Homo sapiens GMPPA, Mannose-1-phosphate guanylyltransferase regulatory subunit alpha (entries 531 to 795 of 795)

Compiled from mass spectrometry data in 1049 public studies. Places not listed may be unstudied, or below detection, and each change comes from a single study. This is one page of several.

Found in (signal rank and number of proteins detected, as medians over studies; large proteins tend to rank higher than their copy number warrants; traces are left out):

OVCAR-8 cells; rank 3000 of 6300 (2 studies, 2800 to 3200)
ovarian clear cell carcinoma cells; rank 3000 of 6100 (1 study)
SiHa cells (Homo sapiens with Human papillomavirus type 16); rank 2400 of 3900 (1 study)
diffuse intrinsic pontine glioma cells; rank 2300 of 3800 (1 study)
iPSC-derived midbrain dopaminergic neurons; rank 3100 of 6800 (2 studies, 3100 to 3200)
double-positive cells; rank 2900 of 5800 (1 study)
CA1 region of hippocampus; rank 2800 of 5300 (1 study)
SW48 cells; rank 2200 of 3400 (1 study)
Kasumi-1 cells; rank 2500 of 4500 (2 studies, 1800 to 3300)
SK-HEP-1 cells; rank 2300 of 3600 (1 study)
HMEC-1 cells; rank 2200 of 3300 (1 study)
pleura; rank 2900 of 5500 (1 study)
skin tumor; rank 3100 of 6500 (1 study)
JJN-3 cells; rank 3500 of 8400 (1 study)
HEK293 Flp-In cells; rank 3500 of 8400 (1 study)
stem cell-derived islets; rank 2700 of 4700 (1 study)
teratoma; rank 2300 of 3400 (1 study)
CD4+ T cells; rank 3400 of 7700 (2 studies, 1900 to 4900)
EBC-1 cells; rank 3300 of 7100 (1 study)
HAP1 cells; rank 3300 of 7100 (8 studies, middle half 3100 to 3700)
femoral artery; rank 2400 of 3600 (1 study)
A549 cells (Homo sapiens with Influenza A virus); rank 3300 of 7100 (4 studies, 2700 to 3800)
pheochromocytoma cells; rank 2300 of 3600 (1 study)
colon cancer cells; rank 3000 of 6100 (1 study)
mobilized peripheral blood CD34+ cells; rank 3600 of 8300 (1 study)
ACHN cells; rank 2300 of 3400 (1 study)
D283 Med cells; rank 3800 of 9600 (1 study)
HCCLM3 cells; rank 3000 of 5800 (1 study)
HFF cells infected with parasites (Toxoplasma gondii with Homo sapiens); rank 2500 of 4000 (1 study)
SK-N-BE(2) cells; rank 3200 of 6800 (2 studies, 2500 to 4000)
CD34+ hematopoietic stem/progenitor cells; rank 3300 of 7000 (1 study)
MKL-1 cells (Homo sapiens with Merkel cell polyomavirus); rank 2500 of 3900 (1 study)
DKFZ-BT66 cells; rank 3000 of 5700 (1 study)
neurons; rank 3000 of 5800 (1 study)
Ewing sarcoma cells; rank 3400 of 7300 (1 study)
prefrontal cortex; rank 3700 of 8500 (1 study)
CHME3 cells; rank 2400 of 3800 (1 study)
cervical squamous cell carcinoma cells; rank 3200 of 6300 (1 study)
intracellular in epithelial cells (Pseudomonas aeruginosa with Homo sapiens); rank 2600 of 4200 (1 study)
BT-20 cells; rank 3100 of 6000 (2 studies, 1400 to 4800)
SH-SY5Y cells; rank 3500 of 7500 (11 studies, middle half 3100 to 3600)
retinal pigment epithelium; rank 3400 of 7100 (1 study)
COR-L24 cells; rank 3700 of 8500 (1 study)
GSC456 glioblastoma stem cells; rank 3300 of 7000 (1 study)
brain organoids (Homo sapiens with Oropouche virus); rank 2900 of 5200 (1 study)
peripheral blood leukemia cells; rank 3000 of 5600 (3 studies, 2900 to 3300)
WaGa cells (Homo sapiens with Merkel cell polyomavirus); rank 2600 of 4200 (1 study)
HGEK-16 gingival keratinocytes (Homo sapiens with Aggregatibacter aphrophilus); rank 2300 of 3300 (1 study)
U937 cells; rank 2900 of 5400 (6 studies, 1900 to 4900)
stem cell-derived cerebral organoids; rank 3000 of 5600 (1 study)
bile duct; rank 2700 of 4600 (1 study)
heart; rank 2600 of 4200 (1 study)
cerebellum; rank 2500 of 3900 (1 study)
DAOY cells; rank 3100 of 5900 (2 studies, 2600 to 3700)
high-grade glioma; rank 2800 of 4600 (1 study)
A549 cells (Homo sapiens with Severe acute respiratory syndrome coronavirus 2); rank 2700 of 4500 (3 studies, 2400 to 2900)
cardiac organoids; rank 3300 of 6600 (1 study)
NCI-H23 cells; rank 3000 of 5400 (2 studies, 1600 to 4400)
TIG-3 cells; rank 3300 of 6700 (1 study)
hippocampus; rank 2800 of 4700 (2 studies, 2600 to 3000)
SU.86.86 cells; rank 3600 of 7900 (1 study)
H4 neuroglioma cells; rank 2400 of 3500 (1 study)
LGG275 astrocytoma cells; rank 3000 of 5300 (1 study)
Huh7 xenograft tumor (Homo sapiens with Mus musculus); rank 2700 of 4400 (1 study)
MIA PaCa-2 cells; rank 3300 of 6500 (6 studies, 2400 to 4200)
metastatic pancreatic ductal adenocarcinoma tumor; rank 3500 of 7000 (1 study)
urothelial tumor cells; rank 2500 of 3700 (1 study)
peripheral blood leukocytes; rank 2700 of 4100 (1 study)
KCNR cells; rank 3900 of 8700 (1 study)
ERα-CALUX cells; rank 2900 of 4700 (1 study)
Capan-2 cells; rank 2900 of 4900 (1 study)
kidney tubulointerstitium; rank 3500 of 6800 (1 study)
iPSC-derived cardiomyocyte differentiation culture; rank 2800 of 4400 (1 study)
ChiPS4 cells; rank 2600 of 3900 (1 study)
DKFZ-BT40 cells; rank 3200 of 5600 (1 study)
mature monocyte-derived dendritic cells (Homo sapiens with human herpesvirus 2); rank 2600 of 3800 (1 study)
SET-2 cells; rank 3300 of 5900 (1 study)
temporal lobe; rank 2600 of 3800 (1 study)
perirhinal cortex; rank 3000 of 4900 (1 study)
HPNE cells; rank 3000 of 4900 (1 study)
A549-hACE2 cells; rank 3500 of 6700 (1 study)
HPAF-II cells; rank 3000 of 4900 (1 study)
Flp-In 293 cells; rank 3700 of 7700 (1 study)
acute myeloid leukemia cells; rank 2800 of 4300 (1 study)
HK-2 cells (Homo sapiens with Severe acute respiratory syndrome coronavirus 2); rank 2800 of 4300 (1 study)
GP2d cells; rank 3400 of 6200 (1 study)
testis; rank 3300 of 5700 (1 study)
CD4+CCR6+ T cells; rank 3100 of 5000 (1 study)
A549-hACE2 cells (Homo sapiens with Severe acute respiratory syndrome coronavirus 2); rank 3600 of 6700 (1 study)
Mast97 cells; rank 4100 of 8700 (1 study)
T-ALL cells; rank 3800 of 7500 (1 study)
PNT1A cells; rank 3200 of 5300 (1 study)
A375R cells; rank 3300 of 5600 (1 study)
gastric cancer cell lines; rank 3800 of 7500 (1 study)
AML cells; rank 3400 of 5800 (4 studies, 2400 to 3800)
HFFF-TERT fibroblasts (Homo sapiens with human cytomegalovirus); rank 3400 of 5800 (1 study)
MAST109 cells; rank 4200 of 8700 (1 study)
NALM-6 cells; rank 4100 of 8100 (1 study)
A673 cells; rank 3500 of 5900 (2 studies, 3000 to 4000)
H9 embryonic stem cells; rank 3100 of 4600 (1 study)
entorhinal cortex; rank 3200 of 4800 (1 study)
interventricular septum; rank 3400 of 5400 (1 study)
BE(2)-C cells; rank 4000 of 7400 (1 study)
peripheral blood AML blasts; rank 3500 of 5500 (1 study)
Flp-In T-REx 293 cells; rank 4200 of 8300 (1 study)
midbrain organoids; rank 3700 of 6300 (1 study)
iPSC-derived retinal pigment epithelium; rank 4100 of 7600 (1 study)
proximal tubular epithelial cells; rank 3800 of 6400 (1 study)
myocardium; rank 3700 of 6000 (1 study)
iPSC-derived neuronal cells; rank 4200 of 7600 (1 study)
iPSC-derived midbrain progenitor cells; rank 4000 of 6700 (1 study)
astrocytes (Homo sapiens with Severe acute respiratory syndrome coronavirus 2); rank 3700 of 5600 (1 study)
astrocytes (Homo sapiens with Human immunodeficiency virus 1 with Severe acute respiratory syndrome coronavirus 2); rank 3800 of 5600 (1 study)
MEL202 R625G-DEG cells; rank 4500 of 7900 (1 study)
MFM223 and MDA-MB-231 cells; rank 4300 of 6900 (1 study)
NCI-H292 cells; rank 4000 of 6000 (1 study)
KM12 cells; rank 4400 of 6700 (1 study)
MEG-01 cells; rank 4600 of 7300 (2 studies)
mammary xenograft tumor (Homo sapiens with Mus musculus); rank 5000 of 8300 (1 study)
OV231 cells; rank 4800 of 7200 (1 study)
SEM cells; rank 5200 of 8100 (1 study)
KYSE-270 cells; rank 5400 of 8300 (1 study)
iPSC-derived neural cells; rank 5600 of 8300 (1 study)

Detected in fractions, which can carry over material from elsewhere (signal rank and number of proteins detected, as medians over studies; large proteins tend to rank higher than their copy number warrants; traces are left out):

fibroblasts, cytosol; rank 630 of 6100 (1 study)
iPSC-derived astrocytes, culture medium; rank 470 of 3100 (1 study)
fibroblasts, cytosol (Homo sapiens with Murine respirovirus); rank 650 of 5900 (1 study)
liver, microsomes; rank 600 of 3800 (1 study)
IMR-90 cells, insoluble fraction; rank 850 of 7300 (1 study)
pancreatic stellate cells, cell surface; rank 470 of 1800 (1 study)
HEK293T cells, REEP5-positive ER membrane vesicles; rank 690 of 3700 (1 study)
seminal plasma, extracellular vesicles; rank 620 of 2200 (1 study)
foreskin fibroblasts, cytoplasm; rank 1000 of 5900 (1 study)
engineered vascular tissue, ECM-enriched extract (guanidine); rank 1200 of 7800 (1 study)
breast adipose tissue, extracellular vesicles; rank 670 of 2300 (1 study)
engineered vascular tissue, soluble extract; rank 1300 of 8100 (1 study)
vascular smooth muscle cells, extracellular vesicles; rank 990 of 3900 (1 study)
IMR-90 cells, soluble fraction; rank 1400 of 7100 (1 study)
Jurkat cells, extracellular vesicles; rank 1100 of 3600 (1 study)

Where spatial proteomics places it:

cytosol; U2OS cells, HEK293 cells, SGBS adipocytes, SGBS preadipocytes, iNeurons, iPSC-CMs, A549 cells
cytosol, including cytoskeleton; HCC827 cells

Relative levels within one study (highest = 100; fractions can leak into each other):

SK-BR-3 cells 100, HCC70 cells 79, BT-549 cells 65, HCC1569 cells 65, down to HCC1187 cells 52
MDA-MB-453 cells 100, HCC2157 cells 70, BT-549 cells 56, HCC1937 cells 51, down to HCC1599 cells 43
foreskin fibroblasts 100, embryoid bodies 50, induced pluripotent stem cells 49
foreskin fibroblasts 100, embryoid bodies 67, embryonic stem cells 57
SD-1 cells 100, SKM-1 cells 78, THP-1 cells 69, PL-21 cells 68, down to Kasumi-1 cells 29
G-361 cells 100, SK-MEL-3 cells 82, RPMI-7951 cells 71, SK-MEL-1 cells 65, down to A375 cells 45
TALL-104 cells 100, COG-LL-356h cells 79, CCRF-SB cells 79, PEER cells 77, down to REH cells 35
TT cells 100, COR-L24 cells 63, SU.86.86 cells 60, KYSE-270 cells 18
PLC/PRF/5 cells 100, HuH-1 cells 91, Huh7 cells 84, HuH-6 cells 80, down to SNU-182 cells 45
SW1990 cells 100, HPAC cells 75, PANC-1 cells 72, AsPC-1 cells 63, down to MIA PaCa-2 cells 48
PLC/PRF/5 cells 100, HuH-1 cells 92, Huh7 cells 84, Huh-6 cells 80, down to PH5CM-LTb1 cells 41
NCI-H1975 cells culture medium 100, NCI-H1437 cells culture medium 82, NCI-H23 cells culture medium 42
fractions of neural stem cells: cytosol 100, whole 79, nucleus 19
fractions of HEK293T cells: REEP5-positive ER membrane vesicles 100, whole 20, microsomes 17
fractions of MDA-MB-231 cells: small extracellular vesicles 100, blebbisomes 35, motile vesicles 35, large extracellular vesicles 33

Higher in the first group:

human 22Rv1 prostate cancer cells | PeS-9 (4 µM, 48 h) vs DMSO vehicle | quantified only in PeS-9 48 h (n=3)
human 22Rv1 prostate cancer cells vs human RWPE-1 benign prostate epithelial cells | 22Rv1 prostate cancer cells vs benign RWPE-1 cells, both in MEM | 1.5× (n=3)
ascending colon biopsies from pediatric patients | ulcerative colitis affected area vs control | 2× (n=30)
primary B cells isolated from human peripheral blood and cultured | EBV infection (14 days) vs uninfected | 1.5× (n=3)
primary B cells isolated from human peripheral blood and cultured | EBV infection (28 days) vs uninfected | 1.7× (n=3)
human BT-549 breast cancer cells vs human MCF-10A breast epithelial cells | BT-549 triple-negative breast cancer cells vs non-tumorigenic MCF-10A cells | 4.2× (n=9)
human Calu-3 cells | SARS-CoV-2 infection (24 h) vs mock | 1.4× (n=3)
primary chronic lymphocytic leukemia B cells from peripheral blood of patients, cultured ex vivo | 96 h after BCR stimulation vs before stimulation | 2.1× (n=6)
differentiated epithelial cells of human colon organoids grown in vitro vs stem cells of human colon organoids grown in vitro | differentiated cells vs stem cells | 1.5× (n=3)
human Flp-In T-REx HEK293 cells inducibly expressing V5-FLAG-tagged GCase or empty vector | E326K GCase overexpression vs empty vector | 1.4× (n=2)
human HEK293T cells | MG132 vs DMSO in cysteine-free medium | 1.7× (n=4)
human induced pluripotent stem cells undergoing hepatogenic differentiation | day 12 of HC3X differentiation vs day 0 undifferentiated | 1.6× (n=4)
human induced pluripotent stem cells undergoing hepatogenic differentiation | day 20 of HC3X differentiation vs day 0 undifferentiated | 1.5× (n=4)
human hTERT RPE-1 retinal pigment epithelial cells | ionizing radiation-induced senescence vs proliferating cells | 1.6× (n=4)
small extracellular vesicles from the supernatant of human iPSC-derived astrocytes | JC polyomavirus infection (day 21) vs mock infection | 1.5× (n=4)
human iPSC-derived cardiomyocytes | day 60 vs day 5 of maturation, cTnC D65A mutant | 3.3× (n=3)
human induced pluripotent stem cells differentiated into keratinocytes in culture | day 17 of differentiation vs day 0 | 1.9× (n=5)
human KOLF2.1J iPSCs differentiated into neurons in culture | day 14 of neuronal differentiation vs undifferentiated iPSCs | 1.8× (n=5)
human Ff-I01 iPSCs differentiated into hepatocyte-like cells in 2D culture | day 4 of differentiation vs day 0 iPSCs | 1.6× (n=2)
human Ff-I01 iPSCs differentiated into hepatocyte-like cells in 2D culture | day 21 of differentiation vs day 0 iPSCs | 2.8× (n=3)
iPSC-derived kidney organoids at day 25 of differentiation | hypoxia (1% O2, 48 h) then 5-day normoxic recovery vs normoxia at day 25 | 2.9× (n=4)
kidney organoids differentiated from human induced pluripotent stem cells | day 34 vs day 22 of differentiation | 1.6× (n=3)
human LNCaP prostate cancer cells vs human RWPE-1 benign prostate epithelial cells | LNCaP prostate cancer cells vs benign RWPE-1 cells, both in MEM | 1.6× (n=3)
human LNCaP cells grown in charcoal-stripped serum medium | 10 nM R1881 vs ethanol vehicle | 2× (n=3)
human MCF10A cells | TGF-β1 (10 days) vs untreated | 2× (n=2)
human MDA-MB-231 breast cancer cells vs human MCF-10A breast epithelial cells | MDA-MB-231 triple-negative breast cancer cells vs non-tumorigenic MCF-10A cells | 2.8× (n=9)
WHO grade I meningioma tumour tissue from patients | formalin-fixed paraffin-embedded vs fresh frozen preservation | 1.6× (n=8)
human MO3.13 oligodendroglial cell line | PMA (96 h) vs untreated | 1.5× (n=3)
human pancreatic ductal adenocarcinoma cells | JWJ-01-306 (5 days) vs DMSO | 1.8× (n=3)
human pancreatic ductal adenocarcinoma cells | sotorasib plus JWJ-01-306 vs sotorasib alone (5 days) | 1.7× (n=3)
pancreatic cells differentiated in vitro from human embryonic stem cell line HUES8 | day 59 duct-like organoids vs day 13 pancreatic progenitors | 1.7× (n=3)
human PC3 prostate cancer cells vs human RWPE-1 benign prostate epithelial cells | PC3 prostate cancer cells vs benign RWPE-1 cells, both in MEM | 2.8× (n=3)
human RPE1 cells arrested in G1 with palbociclib | palbociclib alone (enlarged) vs palbociclib plus Torin1 for 6 days | 1.4× (n=3)
human SH-SY5Y neuroblastoma cells | retinoic acid (7 days) vs vehicle | 1.9× (n=3)
human SH-SY5Y neuroblastoma cells | FT671 vs DMSO, undifferentiated | 1.8× (n=3)
human SH-SY5Y neuroblastoma cells | retinoic acid then retinoic acid plus TPA in 3% FBS for 6 days vs undifferentiated | 1.6× (n=3)
human SKBR3 cells | 10-fold excess cysteine vs complete medium (24 h) | 1.7× (n=3)
sonicate fluid from arthroplasty components removed at revision surgery from people | periprosthetic joint infection vs non-infectious arthroplasty failure | 2.6× (n=24)
laser-microdissected grey matter of temporal cortex from human post-mortem brain | semantic dementia vs non-demented controls | 1.5× (n=22)
human U937 promonocytic cells | DON vs untreated | 1.3× (n=3)
tissue-engineered human veins | reconditioning with whole blood vs decellularized | 4× (n=15)
human WERI-RB1 retinoblastoma cells | etoposide-resistant WERI-ETOR vs parental WERI-RB1 | 1.7× (n=5)

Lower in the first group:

human A375 melanoma cells | CR-1-31-B (10 nM, 36 h) vs DMSO | 1.7× (n=4)
human A549 lung carcinoma cells | PRDX6 knockdown vs control siRNA | 1.9× (n=3)
sorted CD14++CD16- classical blood monocytes of adults | ARDS vs healthy control | 2.6× (n=4)
microdissected parenchymal regions of pancreas from pancreatic ductal adenocarcinoma patients | neoplastic parenchyma vs histologically healthy acinar parenchyma | 2.8× (n=9)
human FreeStyle 293-F (HEK293) suspension cells | AAV5 triple transfection (72 h) vs mock transfection | 1.5× (n=3)
human HMC3 microglial cells | narciclasine (24 h) vs DMSO | 1.8× (n=3)
human HMC3 microglial cells | Torin2 (24 h) vs DMSO | 1.7× (n=3)
human hiPSC-derived Ngn2-induced neurons vs human hiPSCs | Ngn2-induced neurons (18 days) vs hiPSCs | 1.5× (n=2)
H9 human embryonic stem cells differentiating into induced neurons by NGN2 induction | day 4 vs day 0 of neuronal differentiation | 1.6× (n=2)
H9 human embryonic stem cells differentiating into induced neurons by NGN2 induction | day 6 vs day 0 of neuronal differentiation | 2× (n=2)
H9 human embryonic stem cells differentiating into induced neurons by NGN2 induction | day 8 vs day 0 of neuronal differentiation | 1.6× (n=2)
H9 human embryonic stem cells differentiating into induced neurons by NGN2 induction | day 10 vs day 0 of neuronal differentiation | 1.6× (n=2)
H9 human embryonic stem cells differentiating into induced neurons by NGN2 induction | day 12 vs day 0 of neuronal differentiation | 1.8× (n=2)
human iPSC-derived NGN2-induced glial-free excitatory neurons (igNeurons) differentiated from iPSCs | 9 days of differentiation vs undifferentiated iPSCs | 1.7× (n=3)
human iPSC-derived NGN2-induced glial-free excitatory neurons (igNeurons) differentiated from iPSCs | day 40 neurons vs undifferentiated iPSCs | 2.3× (n=3)
human induced pluripotent stem cells 201B7 vs human dermal fibroblasts HDF1388 in culture | iPSC 201B7 vs parental dermal fibroblasts | 3.2× (n=3)
human K029A melanoma cells | chronic BRAF-inhibitor resistant vs parental, both DMSO-treated | 2× (n=3)
immune cell-depleted cell pellets (tumor, hepatocyte and stromal cells) from liver tissue of patients with hepatocellular carcinoma | hepatocellular carcinoma tumor vs adjacent non-tumorous liver | 1.5× (n=29)
RIPA-soluble protein fraction of human liver tissue | severe alcohol-related hepatitis vs healthy liver | 1.6× (n=11)
human MDA-MB-231 breast cancer cells | NEDD4 siRNA knockdown vs control siRNA | 1.3× (n=3)
formalin-fixed paraffin-embedded pancreas tissue from people | acinar cell carcinoma vs normal | 2.6× (n=9)
formalin-fixed paraffin-embedded pancreas tissue from people | pancreatoblastoma vs normal | 4.2× (n=9)
formalin-fixed paraffin-embedded pancreas tissue from people | pancreatic ductal adenocarcinoma vs normal | 3.5× (n=9)
human PaTu-8902 pancreatic cancer cells | 500 nM brequinar (7 days) vs DMSO | 1.6× (n=3)
laser-microdissected cells from formalin-fixed prostate tissue of a patient with signet ring cell carcinoma | signet ring carcinoma cells vs non-cancerous epithelial cells | 1.8× (n=3)
human SH-SY5Y neuroblastoma cells | differentiated vs undifferentiated, wild type | 1.6× (n=3)
human SUM159 breast cancer cells | MZ1-resistant vs parental | 2× (n=4)
human TIG-3 diploid fibroblasts | c-Myc transformed vs hTERT/SV40 immortalized | 1.9× (n=4)
human UM-Chor1 chordoma cells expressing Cas9 | TBXT-inhibiting DARPin D4 vs control DARPin E3_5, both with non-targeting sgRNA | 1.6× (n=3)
human UM-Chor1 chordoma cells expressing Cas9 | TBXT-inhibiting DARPin D4 vs control DARPin E3_5, both with IGFBP3 knockout | 1.6× (n=3)

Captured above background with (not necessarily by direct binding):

anti-FLAG pull-downs from human 293 cells transfected with FLAG-AK2 vs anti-FLAG pull-downs from human 293 cells transfected with empty vector | FLAG-AK2 pull-down vs empty vector pull-down, both SDA crosslinked in cells | 2.1× (n=3)
APEX2 proximity-labelling streptavidin pull-downs from human HEK293 Flp-In T-REx cells | APEX2-ULK1 vs APEX2 alone, both with non-targeting siRNA | quantified only in APEX2-ULK1, control siRNA (n=3)
streptavidin pull-downs of biotinylated proteins from human HEK293 cells expressing split-TurboID constructs | RAB5C-SAMM50 split-TurboID vs SAMM50 C-terminal half alone, steady state | quantified only in RAB5C-SAMM50 split (n=3)
streptavidin pull-downs from human HEK293T cells transiently expressing BirA* fusion proteins | HDAC1-BirA* pull-down vs BirA*-NLS | 2.6× (n=3)
streptavidin pull-downs from human HEK293T cells transiently expressing BirA* fusion proteins | BirA*-PHF21A pull-down vs BirA*-NLS | 3.2× (n=3)
Af1521 macrodomain pull-downs from human HEK293T cells expressing YFP-PARP14 vs empty control-bead pull-downs from human HEK293T cells expressing YFP-PARP14 | Af1521 beads vs empty beads, with wild-type PARP14 expressed | 3.4× (n=5, technical repeats)
Af1521 macrodomain pull-downs from human HEK293T cells expressing YFP-PARP14 vs empty control-bead pull-downs from human HEK293T cells expressing YFP-PARP14 | Af1521 beads vs empty beads, with macrodomain 1 mutant PARP14 expressed | 3.4× (n=5, technical repeats)
anti-FLAG pull-downs from human HEK293T cells co-expressing FICD and PLD3 | FICD-FLAG pull-down vs untagged FICD control | 2.1× (n=3)
streptavidin pull-downs with biotinylated monobodies from human K562 cell lysate | AS25 monobody pull-down vs HA4 Y87A control monobody pull-down | 2.1× (n=3)
streptavidin pull-downs from a human pancreatic cell line (KP4, Suit-2 or h6c7) expressing BirA* constructs | BirA*-KRasG12V pull-down vs BirA* alone, cells on plastic dishes | quantified only in KRas plastic (n=3)
anti-GFP nanobody pull-downs from nuclear extracts of human U2OS cells | YFP-PML pull-down vs wild-type control pull-down, both untreated | 4.3× (n=4)
anti-GFP nanobody pull-downs from nuclear extracts of human U2OS cells | YFP-PML pull-down vs wild-type control pull-down, both treated with 1 uM arsenic for 2 h | 2.9× (n=4)

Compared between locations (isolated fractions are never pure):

extracellular vesicles isolated by density gradient from postmortem brain tissue of individuals with Alzheimer's disease | density fraction 4 (endo-lysosomal-enriched EVs) vs fraction 1 (plasma membrane-enriched EVs) | 2.2× lower (n=8)
extracellular vesicles isolated by density gradient from postmortem brain tissue of individuals with Alzheimer's disease | density fraction 8 vs fraction 1 | 4.4× lower (n=5)
archival FFPE triple-negative breast cancer tissue, laser-microdissected cellular neighborhoods | immune-enriched vs tumor-enriched cellular neighborhood | 1.7× higher (n=4)
Homo sapiens CD4+ T cells | nucleus vs cytosol, resting cells | 1.9× lower (n=3)
Homo sapiens CD4+ T cells | membrane/organelle fraction vs cytosol, resting cells | 2× lower (n=3)
cortical brain tissue of healthy adult humans | isolated cerebral vessels vs bulk cortical tissue | 3.1× lower (n=4)
Homo sapiens | cultured fibroblasts vs cultured keratinocytes | 2× higher (n=5)
conditioned medium of human DiFi colorectal cancer cells | exomeres vs extracellular vesicle pellet, 2D culture | 3.3× lower (n=3)
conditioned medium of human DiFi colorectal cancer cells | supermeres vs extracellular vesicle pellet, 2D culture | quantified only in EV pellet 2D (n=3)
conditioned medium of human DiFi colorectal cancer cells | exomeres vs extracellular vesicle pellet, 3D culture | quantified only in EV pellet 3D (n=3)
conditioned medium of human DiFi colorectal cancer cells | supermeres vs extracellular vesicle pellet, 3D culture | quantified only in EV pellet 3D (n=3)
Homo sapiens | embryonic stem cells vs foreskin fibroblasts | 3.7× lower (n=3)
Homo sapiens | fibroblasts vs iPSCs | 2× higher (n=3)
Homo sapiens | foreskin fibroblasts vs H9 embryonic stem cells | 1.4× higher (n=3)
Homo sapiens | foreskin fibroblasts vs HS980 embryonic stem cells | 1.7× higher (n=3)
Homo sapiens foreskin fibroblasts | nuclear vs cytoplasmic fraction, mock-infected | 6× lower (n=3)
Homo sapiens HEK293F cells | nuclear fraction vs cytoplasmic fraction | 6.5× lower (n=4)
Homo sapiens | Huh-7 Lunet hepatoma cells vs HEK293 cells | 2× higher (n=4)
Homo sapiens | HUVECs vs iPSCs | 2.5× higher (n=3)
Homo sapiens | KURAMOCHI vs NIHOVCAR3 cells | 1.7× higher (n=6)
sorted cells of the IDH1-mutant astrocytoma-derived line LGG275 after growth factor withdrawal | CD44-negative GLAST-negative oligodendrocyte-like cells vs CD44-positive GLAST-positive astrocyte-like cells | 1.5× lower (n=3)
extracellular vesicles from human MDA-MB-231 breast cancer cells | MoVes vs small EVs | 2.8× lower (n=3)
human neural stem cells | nucleus vs whole cell input | 3.6× lower (n=4)
human neural stem cells | nucleus vs cytosol | 5× lower (n=4)
Homo sapiens | islets vs exocrine tissue, non-pregnant | 1.8× lower (n=6)
Homo sapiens | RKO cells vs iPSCs | 1.3× lower (n=3)